Nuclear pore complex protein (DUF3414) (EMB3142), Arabidopsis thaliana

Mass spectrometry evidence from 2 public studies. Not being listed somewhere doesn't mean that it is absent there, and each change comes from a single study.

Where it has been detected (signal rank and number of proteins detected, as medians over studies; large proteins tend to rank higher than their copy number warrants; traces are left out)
• seed; #2900 of 7800 (1 study)

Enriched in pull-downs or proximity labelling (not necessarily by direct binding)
• YFP-RH3 pull-down vs untransformed control, Pst DC3000 hrcC- inoculated [anti-GFP pull-downs from leaves of adult Arabidopsis thaliana plants inoculated with Pseudomonas syringae pv. tomato DC3000 hrcC-]: quantified only in RH3 hrcC- (n=3)
• YFP-RH3 pull-down vs untransformed control, Pst DC3000 (HopZ1a) inoculated [anti-GFP pull-downs from leaves of adult Arabidopsis thaliana plants inoculated with Pseudomonas syringae pv. tomato DC3000 (HopZ1a)]: quantified only in RH3 HopZ1a (n=3)